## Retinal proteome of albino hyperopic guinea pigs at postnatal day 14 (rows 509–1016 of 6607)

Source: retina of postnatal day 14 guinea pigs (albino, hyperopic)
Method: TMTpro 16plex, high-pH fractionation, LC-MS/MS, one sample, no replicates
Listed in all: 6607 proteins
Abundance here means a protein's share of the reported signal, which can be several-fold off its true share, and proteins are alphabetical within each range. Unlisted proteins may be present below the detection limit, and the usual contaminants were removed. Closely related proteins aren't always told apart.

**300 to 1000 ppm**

| gene name | name |
| --- | --- |
| A0A286XHP4 | SCP2 domain-containing protein |
| AAK1 | Protein kinase domain-containing protein |
| ABCE1 | Uncharacterized protein |
| ACADSB | Uncharacterized protein |
| ACAT2 | Uncharacterized protein |
| ACOT7 | Uncharacterized protein |
| Acsl1 | Uncharacterized protein |
| ACSL3 | AMP-binding domain-containing protein |
| ADD3 | Aldolase_II domain-containing protein |
| ADH5 | S-(hydroxymethyl)glutathione dehydrogenase |
| AGO1 | Uncharacterized protein |
| AIMP1 | tRNA-binding domain-containing protein |
| AIPL1 | TPR_REGION domain-containing protein |
| AKR7L | Aldo_ket_red domain-containing protein |
| ALAD | Delta-aminolevulinic acid dehydratase |
| ALDH18A1 | Delta-1-pyrroline-5-carboxylate synthase |
| ALDH6A1 | Aldedh domain-containing protein |
| AP1B1 | AP complex subunit beta |
| AP1G1 | AP-1 complex subunit gamma |
| APEH | Peptidase_S9 domain-containing protein |
| APEX1 | DNA-(apurinic or apyrimidinic site) lyase |
| Api5 | Uncharacterized protein |
| APMAP | Str_synth domain-containing protein |
| ARF1 | Uncharacterized protein |
| ARFGAP2 | Arf-GAP domain-containing protein |
| ARFGEF1 | SEC7 domain-containing protein |
| ARHGDIA | Rho GDP-dissociation inhibitor 1 |
| Arpc1a | Actin-related protein 2/3 complex subunit |
| ARPC2 | Arp2/3 complex 34 kDa subunit |
| ARRB1 | Arrestin_C domain-containing protein |
| Asl | Uncharacterized protein |
| ATAD3A | AAA domain-containing protein |
| ATL3 | GB1/RHD3-type G domain-containing protein |
| ATP1B2 | Sodium/potassium-transporting ATPase subunit beta |
| ATP5PB | Uncharacterized protein |
| ATP5PD | ATP synthase subunit d, mitochondrial |
| ATP6V0D1 | V-type proton ATPase subunit |
| ATP6V1D | Uncharacterized protein |
| Atp6v1e1 | Uncharacterized protein |
| ATP6V1H | V-type proton ATPase subunit H |
| ATXN2L | LsmAD domain-containing protein |
| BAG5 | Uncharacterized protein |
| BIN1 | Bridging integrator 1 |
| BPNT1 | Uncharacterized protein |
| BSN | Uncharacterized protein |
| BTBD8 | BTB domain containing 8 |
| BUB3 | WD_REPEATS_REGION domain-containing protein |
| Bzw1 | W2 domain-containing protein |
| C2CD2L | SMP_C2CD2L domain-containing protein |
| CAB39 | Uncharacterized protein |
| CADM1 | Cell adhesion molecule 1 |
| CAPN2 | Uncharacterized protein |
| CAPZB | F-actin-capping protein subunit beta |
| CASZ1 | Castor zinc finger 1 |
| Cat | Catalase |
| CCAR1 | SAP domain-containing protein |
| CENPV | GFA domain-containing protein |
| CHCHD3 | MICOS complex subunit |
| CHL1 | Uncharacterized protein |
| CHMP4B | Uncharacterized protein |
| CKAP4 | Cytoskeleton associated protein 4 |
| CLCC1 | Uncharacterized protein |
| CLIC4 | Chloride intracellular channel protein |
| CNGA1 | Cyclic nucleotide-binding domain-containing protein |
| COII | Cytochrome c oxidase subunit 2 |
| COPG1 | Coatomer subunit gamma |
| COPS2 | PCI domain-containing protein |
| COX4I1 | Uncharacterized protein |
| CP | Uncharacterized protein |
| CPLX3 | Uncharacterized protein |
| CPT1A | Uncharacterized protein |
| CRABP1 | FABP domain-containing protein |
| CSDE1 | Cold shock domain-containing protein E1 |
| CTTN | SH3 domain-containing protein |
| CYFIP1 | Cytoplasmic FMR1-interacting protein |
| DBN1 | ADF-H domain-containing protein |
| DDAH2 | Uncharacterized protein |
| DDX23 | Uncharacterized protein |
| Ddx3x | Uncharacterized protein |
| DDX42 | Uncharacterized protein |
| Ddx6 | Uncharacterized protein |
| DGKE | Diacylglycerol kinase |
| DLAT | Acetyltransferase component of pyruvate dehydrogenase complex |
| DLG4 | Uncharacterized protein |
| DNAJA1 | Uncharacterized protein |
| Dnaja2 | Uncharacterized protein |
| DNAJC8 | J domain-containing protein |
| DNPEP | Uncharacterized protein |
| DYNC1LI1 | Uncharacterized protein |
| EEF1B2 | Uncharacterized protein |
| EEF1D | Uncharacterized protein |
| EIF2S2 | eIF2B_5 domain-containing protein |
| EIF2S3B | Tr-type G domain-containing protein |
| EIF3L | Eukaryotic translation initiation factor 3 subunit L |
| Eif4b | RRM domain-containing protein |
| EIF4G1 | Uncharacterized protein |
| EIF4G2 | Eukaryotic translation initiation factor 4 gamma 2 |
| EIF4G3 | Uncharacterized protein |
| Eif5a | Eukaryotic translation initiation factor 5A |
| ELOB | Ubiquitin-like domain-containing protein |
| EMC1 | EMC1_C domain-containing protein |
| EPS15L1 | Uncharacterized protein |
| ESD | S-formylglutathione hydrolase |
| ETFB | ETF domain-containing protein |
| FABP5 | E-FABP |
| FARSA | AA_TRNA_LIGASE_II domain-containing protein |
| FHL1 | Uncharacterized protein |
| FKBP5 | Peptidylprolyl isomerase |
| FLNB | Uncharacterized protein |
| FUS | Uncharacterized protein |
| FXR1 | Uncharacterized protein |
| G3BP2 | Uncharacterized protein |
| GARS | Glycine--tRNA ligase |
| GART | Trifunctional purine biosynthetic protein adenosine-3 |
| Gatd3a | Glutamine amidotransferase class 1 domain containing 3 |
| GCN1 | TOG domain-containing protein |
| GDPD1 | GP-PDE domain-containing protein |
| GEMIN4 | Uncharacterized protein |
| GLO1 | Lactoylglutathione lyase |
| Glud1 | Glutamate dehydrogenase |
| GLYR1 | PWWP domain-containing protein |
| GMPS | Uncharacterized protein |
| Gnat2 | Uncharacterized protein |
| GNAZ | Uncharacterized protein |
| GOLGB1 | Uncharacterized protein |
| GPD1L | Glycerol-3-phosphate dehydrogenase |
| GRK7 | G protein-coupled receptor kinase |
| GSPT1 | Tr-type G domain-containing protein |
| GSS | Glutathione synthetase |
| GUCY1A2 | Guanylate cyclase domain-containing protein |
| GUCY1B1 | Guanylate cyclase domain-containing protein |
| GYG1 | Uncharacterized protein |
| H1F0 | H15 domain-containing protein |
| H1FX | H1 histone family member X |
| HACD3 | Very-long-chain (3R)-3-hydroxyacyl-CoA dehydratase |
| HBS1L | HBS1 like translational GTPase |
| HEBP1 | Uncharacterized protein |
| HGS | Hepatocyte growth factor-regulated tyrosine kinase substrate |
| HNRNPD | Heterogeneous nuclear ribonucleoprotein D |
| HNRNPDL | Heterogeneous nuclear ribonucleoprotein D like |
| HNRNPLL | Uncharacterized protein |
| Hsd17b4 | Uncharacterized protein |
| HSPB1 | SHSP domain-containing protein |
| IARS2 | Isoleucyl-tRNA synthetase 2, mitochondrial |
| IDH3G | Isocitrate dehydrogenase |
| IGF2BP2 | RRM domain-containing protein |
| ILF2 | Uncharacterized protein |
| IMPA1 | Inositol-1-monophosphatase |
| IMPDH2 | Inosine-5'-monophosphate dehydrogenase |
| IMPG1 | Interphotoreceptor matrix proteoglycan 1 |
| IPO7 | Importin N-terminal domain-containing protein |
| IQSEC3 | IQ motif and Sec7 domain 3 |
| ISOC1 | Isochorismatase domain-containing protein |
| ITSN1 | Intersectin 1 |
| KHDRBS1 | KH domain-containing protein |
| KIAA0513 | Uncharacterized protein |
| KIF21A | Uncharacterized protein |
| KIF5C | Kinesin-like protein |
| Klc1 | Uncharacterized protein |
| KYAT3 | Aminotran_1_2 domain-containing protein |
| L1CAM | Uncharacterized protein |
| LANCL1 | Uncharacterized protein |
| LAP3 | CYTOSOL_AP domain-containing protein |
| LARS | Leucine--tRNA ligase, cytoplasmic |
| LASP1 | Uncharacterized protein |
| LMAN1 | L-type lectin-like domain-containing protein |
| LOC100713960 | Asparagine synthetase [glutamine-hydrolyzing] |
| LOC100720944 | Globin A1 |
| LOC100723118 | Aldo_ket_red domain-containing protein |
| LOC100723257 | Ethylmalonyl-CoA decarboxylase |
| LOC100730358 | Eukaryotic translation initiation factor 3 subunit B |
| LOC100732227 | RNA-binding protein Luc7-like |
| LONP1 | Lon protease homolog, mitochondrial |
| MADD | UDENN domain-containing protein |
| MAPK1 | Mitogen-activated protein kinase |
| MAPRE2 | Uncharacterized protein |
| MARS | Uncharacterized protein |
| MAT2B | Methionine adenosyltransferase 2 subunit beta |
| MBD1 | Uncharacterized protein |
| MPI | Mannose-6-phosphate isomerase |
| MSH2 | DNA mismatch repair protein |
| MSRA | PMSR domain-containing protein |
| MTHFD1 | Uncharacterized protein |
| MTOR | Serine/threonine-protein kinase mTOR |
| MYL12B | Uncharacterized protein |
| MYL6 | Uncharacterized protein |
| NAA15 | Uncharacterized protein |
| NANS | AFP-like domain-containing protein |
| Nars | AA_TRNA_LIGASE_II domain-containing protein |
| NBEA | Neurobeachin |
| NCAM2 | Uncharacterized protein |
| NCBP1 | Nuclear cap binding protein subunit 1 |
| NCKAP1 | Uncharacterized protein |
| NCOA5 | Uncharacterized protein |
| NFASC | Uncharacterized protein |
| NIPSNAP2 | NIPSNAP domain-containing protein |
| NME2 | Nucleoside diphosphate kinase |
| NOLC1 | LisH domain-containing protein |
| NPTN | Uncharacterized protein |
| NSFL1C | Uncharacterized protein |
| NUCB1 | Uncharacterized protein |
| NUDC | CS domain-containing protein |
| NUDCD3 | CS domain-containing protein |
| NUP155 | Uncharacterized protein |
| NUP98 | Peptidase S59 domain-containing protein |
| NXF1 | Uncharacterized protein |
| OGA | Uncharacterized protein |
| OGT | TPR_REGION domain-containing protein |
| OLA1 | Obg-like ATPase 1 |
| OTUB1 | Ubiquitin thioesterase |
| PACSIN2 | Uncharacterized protein |
| Paics | AIRC domain-containing protein |
| PAK2 | Non-specific serine/threonine protein kinase |
| PCBP3 | Uncharacterized protein |
| PCYOX1 | Prenylcys_lyase domain-containing protein |
| PCYT2 | Uncharacterized protein |
| PDIA6 | Uncharacterized protein |
| PDK1 | Protein-serine/threonine kinase |
| PDXK | Phos_pyr_kin domain-containing protein |
| PFAS | Glutamine amidotransferase type-1 domain-containing protein |
| PFN1 | Profilin |
| PGM3 | Phosphoacetylglucosamine mutase |
| PHPT1 | Uncharacterized protein |
| PIP4K2B | PIPK domain-containing protein |
| PLAA | Uncharacterized protein |
| PLCB1 | 1-phosphatidylinositol 4,5-bisphosphate phosphodiesterase |
| PNN | Uncharacterized protein |
| PPIB | Peptidyl-prolyl cis-trans isomerase |
| PPP2CA | Serine/threonine-protein phosphatase |
| PPP2R5D | Serine/threonine-protein phosphatase 2A 56 kDa regulatory subunit |
| PREB | WD_REPEATS_REGION domain-containing protein |
| PRKCSH | EF-hand domain-containing protein |
| PRPF19 | Uncharacterized protein |
| PRPF3 | PWI domain-containing protein |
| PRPF40A | Uncharacterized protein |
| PRPF4B | Protein kinase domain-containing protein |
| PRRC2C | BAT2_N domain-containing protein |
| PSAP | Prosaposin |
| PSMA4 | Proteasome subunit alpha type |
| PSMA5 | Proteasome subunit alpha type |
| PSMB1 | Proteasome subunit beta |
| PSMB5 | Proteasome subunit beta |
| PSMC5 | AAA domain-containing protein |
| PSMC6 | AAA domain-containing protein |
| PSMD11 | PCI domain-containing protein |
| PSMD12 | PCI domain-containing protein |
| PSMD5 | Uncharacterized protein |
| PSMD6 | PCI domain-containing protein |
| PTBP2 | Uncharacterized protein |
| PTPN23 | Protein tyrosine phosphatase, non-receptor type 23 |
| PUF60 | Uncharacterized protein |
| QARS | Glutamine--tRNA ligase |
| RAB11B | Uncharacterized protein |
| RAB18 | Uncharacterized protein |
| RAB2B | Uncharacterized protein |
| RALY | RRM domain-containing protein |
| RANBP1 | RanBD1 domain-containing protein |
| RAP1GAP | Rap-GAP domain-containing protein |
| RBBP4 | WD_REPEATS_REGION domain-containing protein |
| RBM25 | Uncharacterized protein |
| RBM4B | Uncharacterized protein |
| RBP1 | FABP domain-containing protein |
| RDH12 | Uncharacterized protein |
| RNH1 | Uncharacterized protein |
| RNPEP | Leuk-A4-hydro_C domain-containing protein |
| RO60 | TROVE domain-containing protein |
| RPH3A | Uncharacterized protein |
| RPL10A | Ribosomal protein |
| RPL12 | Uncharacterized protein |
| Rpl24 | TRASH domain-containing protein |
| Rpl26 | KOW domain-containing protein |
| RPL8 | Ribosomal_L2_C domain-containing protein |
| RPN2 | Dolichyl-diphosphooligosaccharide--protein glycosyltransferase subunit 2 |
| RPS11 | Ribosomal_S17_N domain-containing protein |
| RPS15A | Uncharacterized protein |
| Rps6 | 40S ribosomal protein S6 |
| RPS9 | S4 RNA-binding domain-containing protein |
| RPSA | 40S ribosomal protein SA |
| RS1 | F5/8 type C domain-containing protein |
| RTRAF | Uncharacterized protein |
| SAE1 | ThiF domain-containing protein |
| SAP18 | Uncharacterized protein |
| SARS | AA_TRNA_LIGASE_II domain-containing protein |
| SART1 | Uncharacterized protein |
| SDHB | Succinate dehydrogenase [ubiquinone] iron-sulfur subunit, mitochondrial |
| SEC16A | Protein transport protein sec16 |
| Sec24c | SEC24 homolog C, COPII coat complex component |
| SELENBP1 | Uncharacterized protein |
| Sept2 | Septin-type G domain-containing protein |
| SEPT4 | Septin-type G domain-containing protein |
| SERBP1 | HABP4_PAI-RBP1 domain-containing protein |
| Serpinb6 | Serpin B6 |
| SERPINH1 | SERPIN domain-containing protein |
| SF3A3 | Matrin-type domain-containing protein |
| SH3GL2 | Uncharacterized protein |
| SLC17A7 | MFS domain-containing protein |
| SLC1A3 | Amino acid transporter |
| SLC25A13 | Uncharacterized protein |
| SLC25A22 | Uncharacterized protein |
| SLC25A4 | Uncharacterized protein |
| SLC9A3R1 | Na(+)/H(+) exchange regulatory cofactor NHE-RF |
| Slk | Uncharacterized protein |
| SMARCA2 | Uncharacterized protein |
| SMARCE1 | HMG box domain-containing protein |
| SMU1 | Uncharacterized protein |
| SNCB | Beta-synuclein |
| SNCG | Gamma-synuclein |
| SNRNP70 | RRM domain-containing protein |
| SNRPA | Uncharacterized protein |
| SNRPD2 | Small nuclear ribonucleoprotein Sm D2 |
| SNRPN | Small nuclear ribonucleoprotein-associated protein |
| SNTB1 | Uncharacterized protein |
| SNW1 | SKIP_SNW domain-containing protein |
| Sod2 | Superoxide dismutase |
| SON | Uncharacterized protein |
| SORBS2 | Uncharacterized protein |
| SPAG9 | Uncharacterized protein |
| SPHKAP | AKAP_110 domain-containing protein |
| SPTBN2 | Spectrin beta chain |
| SRCIN1 | SRC kinase signaling inhibitor 1 |
| SRP68 | Signal recognition particle subunit SRP68 |
| SRP72 | Signal recognition particle subunit SRP72 |
| SRRM1 | PWI domain-containing protein |
| SRSF3 | RRM domain-containing protein |
| SRSF7 | Uncharacterized protein |
| STAT1 | Signal transducer and activator of transcription |
| STMN1 | Stathmin |
| SUCLG1 | Succinate--CoA ligase |
| SUPT16H | Uncharacterized protein |
| SWS1 | Violet-sensitive visual pigment |
| TAGLN3 | Transgelin |
| TARDBP | Uncharacterized protein |
| TCOF1 | LisH domain-containing protein |
| TERF2 | HTH myb-type domain-containing protein |
| Tfrc | Transferrin receptor protein 1 |
| THEM6 | Uncharacterized protein |
| THOC2 | Uncharacterized protein |
| Thumpd1 | THUMP domain-containing protein |
| TKFC | Uncharacterized protein |
| TLN1 | Uncharacterized protein |
| TNR | Uncharacterized protein |
| TPP2 | Uncharacterized protein |
| TRAP1 | HATPase_c domain-containing protein |
| TTLL12 | Uncharacterized protein |
| TUBB3 | Tubulin beta chain |
| TXNL1 | Uncharacterized protein |
| U2AF2 | U2 snRNP auxiliary factor large subunit |
| UBTF | Uncharacterized protein |
| UCHL1 | Ubiquitin carboxyl-terminal hydrolase |
| UGP2 | UTP--glucose-1-phosphate uridylyltransferase |
| USP47 | USP domain-containing protein |
| Vamp2 | V-SNARE coiled-coil homology domain-containing protein |
| VAPA | MSP domain-containing protein |
| VAPB | MSP domain-containing protein |
| VARS | GST C-terminal domain-containing protein |
| VWA5A | Uncharacterized protein |
| WARS | WHEP-TRS domain-containing protein |
| WDR17 | Uncharacterized protein |
| WDR7 | Uncharacterized protein |
| XPO5 | Exportin 5 |
| XPO7 | Exportin 7 |
| ZNF512 | Uncharacterized protein |

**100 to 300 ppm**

| gene | name |
| --- | --- |
| ACAA2 | Uncharacterized protein |
| ACTR1A | Uncharacterized protein |
| ACTR3 | Uncharacterized protein |
| AFG3L2 | AAA domain-containing protein |
| ANK1 | Uncharacterized protein |
| ANO2 | Anoctamin |
| ANXA5 | Annexin |
| AP1M1 | MHD domain-containing protein |
| AP3M2 | MHD domain-containing protein |
| ARHGAP1 | Uncharacterized protein |
| ARL3 | Uncharacterized protein |
| BLVRB | NAD(P)-bd_dom domain-containing protein |
| CA14 | Alpha-carbonic anhydrase domain-containing protein |
| Cacybp | Uncharacterized protein |
| CADM2 | Uncharacterized protein |
| CAPRIN1 | Uncharacterized protein |
| CAPZA2 | F-actin-capping protein subunit alpha |
| CASKIN1 | Uncharacterized protein |
| CBX1 | Uncharacterized protein |
| CDC37 | Uncharacterized protein |
| CDC5L | Uncharacterized protein |
| CHORDC1 | Uncharacterized protein |
| CNOT1 | Uncharacterized protein |
| COPS4 | COP9 signalosome subunit 4 |
| CORO2B | Coronin |
| CPSF6 | RRM domain-containing protein |
| Csnk2a1 | Protein kinase domain-containing protein |
| CSTF2T | RRM domain-containing protein |
| CTR9 | TPR_REGION domain-containing protein |
| CUL2 | CULLIN_2 domain-containing protein |
| CUL4A | CULLIN_2 domain-containing protein |
| DDAH1 | Dimethylarginine dimethylaminohydrolase 1 |
| DDX19B | Uncharacterized protein |
| Dnajb11 | J domain-containing protein |
| ECPAS | Uncharacterized protein |
| EEF1A2 | Elongation factor 1-alpha |
| EHD1 | Uncharacterized protein |
| EIF3D | Eukaryotic translation initiation factor 3 subunit D |
| EIF4H | RRM domain-containing protein |
| ELMOD2 | ELMO domain-containing protein |
| ERO1A | Uncharacterized protein |
| ERP29 | Endoplasmic reticulum resident protein 29 |
| FABP3 | FABP domain-containing protein |
| FAM98B | Uncharacterized protein |
| FBL | Uncharacterized protein |
| FKBP3 | Peptidylprolyl isomerase |
| FKBP8 | Peptidylprolyl isomerase |
| FUBP3 | Uncharacterized protein |
| GBE1 | Uncharacterized protein |
| GLNC1 | Globin C1 |
| GNPDA2 | Glucosamine-6-phosphate isomerase |
| GRIPAP1 | Uncharacterized protein |
| GSK3B | Protein kinase domain-containing protein |
| H0VQQ2 | Cyclic nucleotide-binding domain-containing protein |
| HDAC1 | Histone deacetylase |
| HIBCH | 3-hydroxyisobutyryl-CoA hydrolase, mitochondrial |
| HMGN1 | Uncharacterized protein |
| HPRT1 | Hypoxanthine phosphoribosyltransferase |
| HTT | Uncharacterized protein |
| IDH2 | Isocitrate dehydrogenase |
| IGF1R | Tyrosine-protein kinase receptor |
| IK | Uncharacterized protein |
| IQGAP2 | Uncharacterized protein |
| KCNB1 | Potassium voltage-gated channel subfamily B member 1 |
| LETM1 | Uncharacterized protein |
| LGALS1 | Galectin |
| LIN7C | Protein lin-7 homolog |
| LOC100715543 | ATP-dependent RNA helicase |
| LOC100726317 | Heterogeneous nuclear ribonucleoprotein K |
| LOC100728497 | ZnF_CDGSH domain-containing protein |
| Map6 | Uncharacterized protein |
| MAT2A | S-adenosylmethionine synthase |
| MIA3 | SH3 domain-containing protein |
| MIF | Uncharacterized protein |
| MPP4 | Uncharacterized protein |
| MTDH | Uncharacterized protein |
| MYO18A | Uncharacterized protein |
| NAPG | Uncharacterized protein |
| Nasp | Nuclear autoantigenic sperm protein |
| NDUFA10 | NADH dehydrogenase [ubiquinone] 1 alpha subcomplex subunit 10, mitochondrial |
| NDUFA9 | Epimerase domain-containing protein |
| NDUFS3 | Complex1_30kDa domain-containing protein |
| NT5C2 | Uncharacterized protein |
| NUDCD1 | CS domain-containing protein |
| NUP153 | Uncharacterized protein |
| OPA1 | Dynamin-type G domain-containing protein |
| Pa2g4 | Peptidase_M24 domain-containing protein |
| PBRM1 | Uncharacterized protein |
| PDK3 | Protein-serine/threonine kinase |
| PDXP | Uncharacterized protein |
| PHB | PHB domain-containing protein |
| PHGDH | D-3-phosphoglycerate dehydrogenase |
| PHYHIPL | Fibronectin type-III domain-containing protein |
| PITRM1 | M16C_associated domain-containing protein |
| PLRG1 | WD_REPEATS_REGION domain-containing protein |
| PLXNB2 | Sema domain-containing protein |
| PPIL1 | Peptidyl-prolyl cis-trans isomerase |
| PPM1B | PPM-type phosphatase domain-containing protein |
| PPP5C | Serine/threonine-protein phosphatase |
| PRDX2 | Thioredoxin domain-containing protein |
| PROM1 | Uncharacterized protein |
| PRPF31 | Nop domain-containing protein |
| PSMA3 | Proteasome subunit alpha type |
| PSMA6 | Proteasome subunit alpha type |
| PSMC2 | AAA domain-containing protein |
| PSMD8 | PCI domain-containing protein |
| PSME1 | Uncharacterized protein |
| PURB | Purine rich element binding protein B |
| RAB10 | Uncharacterized protein |
| RAB7A | Uncharacterized protein |
| RABEP2 | Uncharacterized protein |
| RBM39 | RNA binding motif protein 39 |
| RHEB | Uncharacterized protein |
| RPL13 | 60S ribosomal protein L13 |
| RPL23 | Uncharacterized protein |
| RPL23A | Ribosomal_L23eN domain-containing protein |
| Rpl7a | Ribosomal_L7Ae domain-containing protein |
| Rplp0 | 60S acidic ribosomal protein P0 |
| RPS5 | Ribosomal_S7 domain-containing protein |
| SAFB2 | Uncharacterized protein |
| SAMM50 | POTRA domain-containing protein |
| SCLY | Uncharacterized protein |
| SEC23IP | Uncharacterized protein |
| SEPT6 | Septin-type G domain-containing protein |
| SFXN3 | Sidoreflexin |
| SLC1A2 | Amino acid transporter |
| SLC3A2 | Aamy domain-containing protein |
| SLTM | SAFB like transcription modulator |
| Sms | PABS domain-containing protein |
| STAG1 | SCD domain-containing protein |
| SWAP70 | PH domain-containing protein |
| Syne1 | KASH domain-containing protein |
| TIMM44 | Mitochondrial import inner membrane translocase subunit TIM44 |
| TMED2 | GOLD domain-containing protein |
| TMX3 | Thioredoxin domain-containing protein |
| UBA6 | UBA_e1_C domain-containing protein |
| Ube2n | UBIQUITIN_CONJUGAT_2 domain-containing protein |
| UBE2O | UBIQUITIN_CONJUGAT_2 domain-containing protein |
| UNC45A | TPR_REGION domain-containing protein |
| USP14 | Ubiquitin carboxyl-terminal hydrolase |
| USP39 | Uncharacterized protein |
| UTRN | Utrophin |
| VAT1L | PKS_ER domain-containing protein |
| VBP1 | Prefoldin subunit 3 |
| VPS26B | Uncharacterized protein |
| ZNF385A | Uncharacterized protein |